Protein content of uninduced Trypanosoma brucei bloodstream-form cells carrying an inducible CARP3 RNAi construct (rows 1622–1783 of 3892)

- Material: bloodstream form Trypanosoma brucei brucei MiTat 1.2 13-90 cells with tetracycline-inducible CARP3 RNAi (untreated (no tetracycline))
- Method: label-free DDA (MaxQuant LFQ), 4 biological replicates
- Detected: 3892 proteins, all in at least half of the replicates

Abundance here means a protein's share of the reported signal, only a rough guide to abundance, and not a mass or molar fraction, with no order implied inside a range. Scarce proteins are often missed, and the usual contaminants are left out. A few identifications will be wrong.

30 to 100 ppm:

| Gene name | Accession | Name |
| --- | --- | --- |
| FEN1 | Q57WW6 | Flap endonuclease 1 |
| Tb08.27P2.250 | Tb08.27P2.250:pseudogenic_transcript-p1 | expression site-associated gene 3 (ESAG3), frameshift |
| Tb11.1790 | Tb11.1790.1-p1 | retrotransposon hot spot protein (RHS, pseudogene), putative |
| Tb11.v5.0159 | Tb11.v5.0159.1-p1 | hypothetical protein, conserved |
| Tb11.v5.0553 | Tb11.v5.0553.1-p1 | ubiquitin hydrolase, putative |
| Tb927.1.1500 | Tb927.1.1500 | conserved protein, unknown function |
| Tb927.1.5000 | Tb927.1.5000 | Uncharacterized protein |
| Tb927.10.10340 | Tb927.10.10340:mRNA-p1 | structural maintenance of chromosome 2, putative |
| Tb927.10.13110 | Tb927.10.13110:mRNA-p1 | Outer arm dynein light chain 7 |
| Tb927.10.14560 | Tb927.10.14560:mRNA-p1 | TPR repeat, putative |
| Tb927.10.14570 | Tb927.10.14570:mRNA-p1 | kinesin motor domain containing protein, putative |
| Tb927.10.14680 | Tb927.10.14680:mRNA-p1 | ribosome biogenesis protein, putative |
| Tb927.10.14870 | Tb927.10.14870:mRNA-p1 | hypothetical protein, conserved |
| Tb927.10.1520 | Tb927.10.1520:mRNA-p1 | ras-related protein Rab21, putative |
| Tb927.10.15390 | Tb927.10.15390:mRNA-p1 | Flagellum attachment zone protein 7 |
| Tb927.10.15850 | Tb927.10.15850:mRNA-p1 | Peroxisome biogenesis factor 12 |
| Tb927.10.1620 | Tb927.10.1620:mRNA-p1 | phosphoserine/threonine/tyrosine-binding protein, putative |
| Tb927.10.1830 | Tb927.10.1830:mRNA-p1 | syntaxin, putative |
| Tb927.10.2470 | Tb927.10.2470:mRNA-p1 | Cleft lip and palate transmembrane protein 1 (CLPTM1), putative |
| Tb927.10.2940 | Tb927.10.2940:mRNA-p1 | Soluble NSF attachment protein, SNAP, putative |
| Tb927.10.3540 | Tb927.10.3540:mRNA-p1 | hypothetical protein, conserved |
| Tb927.10.3640 | Tb927.10.3640:mRNA-p1 | nuclear transmembrane protein, putative |
| Tb927.10.3920 | Tb927.10.3920:mRNA-p1 | hypothetical protein, conserved |
| Tb927.10.4000 | Tb927.10.4000:mRNA-p1 | methylglutaconyl-CoA hydratase, mitochondrial precursor, putative |
| Tb927.10.4060 | Tb927.10.4060:mRNA-p1 | Ankyrin repeats (3 copies), putative |
| Tb927.10.4760 | Tb927.10.4760:mRNA-p1 | Integral membrane protein DUF106, putative |
| Tb927.10.5010 | Tb927.10.5010:mRNA-p1 | Elongation factor G1, mitochondrial, putative |
| Tb927.10.5630 | Tb927.10.5630:mRNA-p1 | hypothetical protein, conserved |
| Tb927.10.5680 | Tb927.10.5680:mRNA-p1 | procyclin-associated gene 1 (PAG1) protein, putative |
| Tb927.10.6360 | Tb927.10.6360:mRNA-p1 | FAZ-tip-localizing protein required for cytokinesis |
| Tb927.10.7020 | Tb927.10.7020.2-p1 | acid phosphatase, putative |
| Tb927.10.7140 | Tb927.10.7140:mRNA-p1 | membrane-bound acid phosphatase 2 |
| Tb927.10.7350 | Tb927.10.7350:mRNA-p1 | hypothetical protein, conserved |
| Tb927.10.7740 | Tb927.10.7740:mRNA-p1 | protein transport protein SEC23 |
| Tb927.10.7880 | Tb927.10.7880:mRNA-p1 | Sperm tail/Sperm tail C-terminal domain containing protein, putative |
| Tb927.10.8630 | Tb927.10.8630:mRNA-p1 | Sucrase/ferredoxin-like, putative |
| Tb927.10.8830 | Tb927.10.8830:mRNA-p1 | Flagellum attachment zone protein 5 |
| Tb927.10.8870 | Tb927.10.8870:mRNA-p1 | Myosin-like coiled-coil protein, putative |
| Tb927.10.9150 | Tb927.10.9150:mRNA-p1 | hypothetical protein, conserved |
| Tb927.10.9830 | Tb927.10.9830:mRNA-p1 | Mitochondrial ATP synthase subunit, putative |
| Tb927.10.9870 | Tb927.10.9870:mRNA-p1 | Component of motile flagella 12 |
| Tb927.11.10260 | Tb927.11.10260:mRNA-p1 | hypothetical protein, conserved |
| Tb927.11.10300 | Tb927.11.10300:mRNA-p1 | hypothetical protein, conserved |
| Tb927.11.10620 | Tb927.11.10620:mRNA-p1 | hypothetical protein, conserved |
| Tb927.11.12560 | Tb927.11.12560:mRNA-p1 | hypothetical protein |
| Tb927.11.12640 | Tb927.11.12640:mRNA-p1 | PH domain containing protein, putative |
| Tb927.11.13750 | Tb927.11.13750:mRNA-p1 | Ras-related protein Rab4 |
| Tb927.11.13870 | Tb927.11.13870:mRNA-p1 | uncharacterized protein, PH0010 family/AmmeMemoRadiSam system protein A, putative |
| Tb927.11.13970 | Tb927.11.13970:mRNA-p1 | Pab1p-dependent poly(A) ribonuclease subunit, putative |
| Tb927.11.14280 | Tb927.11.14280:mRNA-p1 | septum formation protein MAF homologue, putative |
| Tb927.11.14310 | Tb927.11.14310:mRNA-p1 | small nuclear ribonucleoprotein Sm-G |
| Tb927.11.15190 | Tb927.11.15190:mRNA-p1 | Domain of unknown function (DUF4200), putative |
| Tb927.11.15800 | Tb927.11.15800:mRNA-p1 | Cytokinesis initiation factor 1 |
| Tb927.11.15970 | Tb927.11.15970:mRNA-p1 | Guanine nucleotide exchange factor in Golgi transport N-terminal/Sec7 domain containing protein, putative |
| Tb927.11.15990 | Tb927.11.15990:mRNA-p1 | Nucleoporin NUP109 |
| Tb927.11.1660 | Tb927.11.1660:mRNA-p1 | vesicular transport protein (CDC48 homologue), putative |
| Tb927.11.16660 | Tb927.11.16660:mRNA-p1 | Dopey, N-terminal, putative |
| Tb927.11.16670 | Tb927.11.16670:mRNA-p1 | hypothetical protein, conserved |
| Tb927.11.16770 | Tb927.11.16770:mRNA-p1 | glucosamine-6-phosphate isomerase, putative |
| Tb927.11.2040 | Tb927.11.2040:mRNA-p1 | STE/STE11 serine/threonine-protein kinase, putative |
| Tb927.11.2200 | Tb927.11.2200:mRNA-p1 | DNA-directed RNA polymerase II, putative |
| Tb927.11.2280 | Tb927.11.2280:mRNA-p1 | BRO1-like domain/ALIX V-shaped domain binding to HIV, putative |
| Tb927.11.250 | Tb927.11.250:mRNA-p1 | ubiquitin carboxyl-terminal hydrolase, putative |
| Tb927.11.3070 | Tb927.11.3070:mRNA-p1 | ribosome assembly protein RRB1, putative |
| Tb927.11.3480 | Tb927.11.3480:mRNA-p1 | Sin-like protein conserved region, putative |
| Tb927.11.4030 | Tb927.11.4030:mRNA-p1 | hypothetical protein, conserved |
| Tb927.11.4180 | Tb927.11.4180:mRNA-p1 | PSP1 C-terminal conserved region, putative |
| Tb927.11.5030 | Tb927.11.5030:mRNA-p1 | hypothetical protein, conserved |
| Tb927.11.5650 | Tb927.11.5650:mRNA-p1 | replication factor C, subunit 1, putative |
| Tb927.11.6070 | Tb927.11.6070:mRNA-p1 | hypothetical protein, conserved |
| Tb927.11.6250 | Tb927.11.6250:mRNA-p1 | Mitochondrial ATP synthase subunit, putative |
| Tb927.11.8120 | Tb927.11.8120:mRNA-p1 | protein transport protein SEC13, putative |
| Tb927.11.8180 | Tb927.11.8180:mRNA-p1 | hypothetical protein, conserved |
| Tb927.11.9100 | Tb927.11.9100:mRNA-p1 | Domain of unknown function (DUF4586), putative |
| Tb927.2.1700 | Tb927.2.1700:mRNA-p1 | Enriched in surface-labeled proteome protein 10 |
| Tb927.2.1890 | Tb927.2.1890:mRNA-p1 | E2-like ubiquitin-conjugation enzyme |
| Tb927.2.2190 | Tb927.2.2190:mRNA-p1 | histone deacetylase 3 |
| Tb927.2.3080 | Tb927.2.3080:mRNA-p1 | cytochrome b5-dependent oleate desaturase |
| Tb927.2.5130 | Tb927.2.5130:mRNA-p1 | hypothetical protein, conserved |
| Tb927.2.5810 | Tb927.2.5810:mRNA-p1 | Holliday-junction resolvase-like of SPT6/SH2 domain containing protein, putative |
| Tb927.3.1190 | Tb927.3.1190:mRNA-p1 | hypothetical protein, conserved |
| Tb927.3.1210 | Tb927.3.1210:mRNA-p1 | protein transport protein Sec24 |
| Tb927.3.1280 | Tb927.3.1280:mRNA-p1 | NPL4 family, putative |
| Tb927.3.1290 | Tb927.3.1290:mRNA-p1 | cullin 4B, putative |
| Tb927.3.1300 | Tb927.3.1300:mRNA-p1 | hypothetical protein, conserved |
| Tb927.3.1430 | Tb927.3.1430:mRNA-p1 | chaperone protein DnaJ, putative |
| Tb927.3.1820 | Tb927.3.1820:mRNA-p1 | mitochondrial RNA binding complex 1 subunit |
| Tb927.3.2050 | Tb927.3.2050:mRNA-p1 | Minicircle replication factor 172 |
| Tb927.3.3820 | Tb927.3.3820:mRNA-p1 | hypothetical protein, conserved |
| Tb927.3.4250 | Tb927.3.4250:mRNA-p1 | hypothetical protein, conserved |
| Tb927.3.4660 | Tb927.3.4660:mRNA-p1 | WD domain, G-beta repeat, putative |
| Tb927.3.4800 | Tb927.3.4800:mRNA-p1 | hypothetical protein, conserved |
| Tb927.3.5320 | Tb927.3.5320:mRNA-p1 | UBX domain-containing protein |
| Tb927.3.5430 | Tb927.3.5430:mRNA-p1 | hypothetical protein, conserved |
| Tb927.3.640 | Tb927.3.640:mRNA-p1 | hypothetical protein, conserved |
| Tb927.4.1690 | Tb927.4.1690:mRNA-p1 | Retinal Maintenance, putative |
| Tb927.4.2260 | Tb927.4.2260:mRNA-p1 | centrin-1 |
| Tb927.4.2350 | Tb927.4.2350:mRNA-p1 | twinfilin |
| Tb927.4.3330 | Tb927.4.3330:mRNA-p1 | EF-hand domain pair, putative |
| Tb927.4.3380 | Tb927.4.3380:mRNA-p1 | myosin IB heavy chain, putative |
| Tb927.4.3840 | Tb927.4.3840:mRNA-p1 | nucleolar protein, putative |
| Tb927.4.3850 | Tb927.4.3850:mRNA-p1 | NLE (NUC135) domain/WD domain, G-beta repeat, putative |
| Tb927.4.4210 | Tb927.4.4210:mRNA-p1 | ATP-dependent zinc metalloprotease AFG3-like, putative |
| Tb927.4.5200 | Tb927.4.5200:mRNA-p1 | Nucleoporin NUP62 |
| Tb927.4.660 | Tb927.4.660:mRNA-p1 | hypothetical protein, conserved |
| Tb927.5.2270 | Tb927.5.2270:mRNA-p1 | Component of motile flagella 44 |
| Tb927.5.2890 | Tb927.5.2890.2:mRNA-p1 | AAA domain (dynein-related subfamily)/von Willebrand factor type A domain containing protein, putative |
| Tb927.5.3260 | Tb927.5.3260:mRNA-p1 | WD domain, G-beta repeat, putative |
| Tb927.5.3390 | Tb927.5.3390:pseudogenic_transcript-p1 | ADG1, pseudogene |
| Tb927.5.3730 | Tb927.5.3730:mRNA-p1 | hypothetical protein, conserved |
| Tb927.5.3900 | Tb927.5.3900:mRNA-p1 | Galactose oxidase, central domain/Domain of unknown function (DUF4110), putative |
| Tb927.5.3970 | Tb927.5.3970:mRNA-p1 | adenylate kinase, putative |
| Tb927.5.500 | Tb927.5.500:mRNA-p1 | hypothetical protein, conserved |
| Tb927.6.1200 | Tb927.6.1200:mRNA-p1 | Polyadenylation mediator complex protein PAMC2, putative |
| Tb927.6.1920 | Tb927.6.1920:mRNA-p1 | hypothetical protein, conserved |
| Tb927.6.1950 | Tb927.6.1950:mRNA-p1 | N-acetyltransferase B complex (NatB) non catalytic subunit, putative |
| Tb927.6.3160 | Tb927.6.3160:mRNA-p1 | splicing factor 3a, putative |
| Tb927.6.3340 | Tb927.6.3340:mRNA-p1 | Domain of unknown function (DUF814), putative |
| Tb927.6.410 | Tb927.6.410:mRNA-p1 | hypothetical protein, conserved |
| Tb927.6.4250 | Tb927.6.4250:mRNA-p1 | hypothetical protein, conserved |
| Tb927.6.5080 | Tb927.6.5080:mRNA-p1 | Protein of unknown function (DUF3808), putative |
| Tb927.6.570 | Tb927.6.570:mRNA-p1 | conserved protein |
| Tb927.7.1170 | Tb927.7.1170:mRNA-p1 | RNA-binding protein Y14 |
| Tb927.7.1630 | Tb927.7.1630 | Uncharacterized protein |
| Tb927.7.2140 | Tb927.7.2140:mRNA-p1 | zinc finger protein family member, putative |
| Tb927.7.2790 | Tb927.7.2790:mRNA-p1 | Component of motile flagella 10 |
| Tb927.7.3120 | Tb927.7.3120:mRNA-p1 | small nuclear ribonucleoprotein SmD1 |
| Tb927.7.3280 | Tb927.7.3280:mRNA-p1 | translation initiation factor IF-2, putative |
| Tb927.7.3290 | Tb927.7.3290:mRNA-p1 | WD domain, G-beta repeat, putative |
| Tb927.7.3940 | Tb927.7.3940:mRNA-p1 | mitochondrial carrier protein |
| Tb927.7.5090 | Tb927.7.5090:mRNA-p1 | condensin complex subunit 2, putative |
| Tb927.7.700 | Tb927.7.700:mRNA-p1 | Nucleolar protein 74 |
| Tb927.7.7240 | Tb927.7.7240:mRNA-p1 | leucine-rich repeat protein (LRRP), putative |
| Tb927.7.880 | Tb927.7.880:mRNA-p1 | RNA-binding protein, putative |
| Tb927.8.1230 | Tb927.8.1230:mRNA-p1 | hypothetical protein, conserved |
| Tb927.8.2120 | Tb927.8.2120:mRNA-p1 | hypothetical protein, conserved |
| Tb927.8.2210 | Tb927.8.2210:mRNA-p1 | pteridine reductase 1 |
| Tb927.8.2380 | Tb927.8.2380:mRNA-p1 | ABC transporter, putative |
| Tb927.8.2550 | Tb927.8.2550:mRNA-p1 | mitochondrial DNA primase |
| Tb927.8.3660 | Tb927.8.3660:mRNA-p1 | protein transport protein SEC23 |
| Tb927.8.3710 | Tb927.8.3710:mRNA-p1 | 3-5 exonuclease |
| Tb927.8.3970 | Tb927.8.3970:mRNA-p1 | oxidoreductase, putative |
| Tb927.8.4460 | Tb927.8.4460:mRNA-p1 | Domain of Unknown Function (DUF1042), putative |
| Tb927.8.4870 | Tb927.8.4870:mRNA-p1 | Component of motile flagella 6 |
| Tb927.8.5050 | Tb927.8.5050:mRNA-p1 | OTU-like cysteine protease, putative |
| Tb927.8.6070 | Tb927.8.6070:mRNA-p1 | Trypanosome basal body component protein |
| Tb927.8.610 | Tb927.8.610:mRNA-p1 | hypothetical protein, conserved |
| Tb927.8.6640 | Tb927.8.6640:mRNA-p1 | Male sterility protein, putative |
| Tb927.8.7450 | Tb927.8.7450:mRNA-p1 | myosin heavy chain kinase A, putative |
| Tb927.8.8230 | Tb927.8.8230:mRNA-p1 | amino acid transporter, putative |
| Tb927.8.990 | Tb927.8.990:mRNA-p1 | RNA-binding protein 33 (RNA-binding motif protein 33) |
| Tb927.9.12360 | Tb927.9.12360:mRNA-p1 | RNA-binding protein, putative |
| Tb927.9.1340 | Tb927.9.1340:mRNA-p1 | Myosin-like protein 2 |
| Tb927.9.14290 | Tb927.9.14290:mRNA-p1 | Cytokinesis initiation factor 2 |
| Tb927.9.7080 | Tb927.9.7080:mRNA-p1 | hypothetical protein, conserved |
| Tb927.9.7230 | Tb927.9.7230:mRNA-p1 | ADP-ribosylation factor-like protein, putative |
| Tb927.9.7670 | Tb927.9.7670:mRNA-p1 | hypothetical protein, conserved |
| Tb927.9.8200 | Tb927.9.8200:mRNA-p1 | Pescadillo N-terminus/BRCA1 C Terminus (BRCT) domain containing protein, putative |
| Tb927.9.8350 | Tb927.9.8350:mRNA-p1 | hypothetical protein, conserved |
| Tb927.9.8520 | Tb927.9.8520:mRNA-p1 | hypothetical protein, conserved |
| Tb927.9.9410 | Tb927.9.9410:mRNA-p1 | inositol phosphorylceramide synthase |
| Tb927.9.9840 | Tb927.9.9840:mRNA-p1 | lipoic acid containing carrier protein, putative |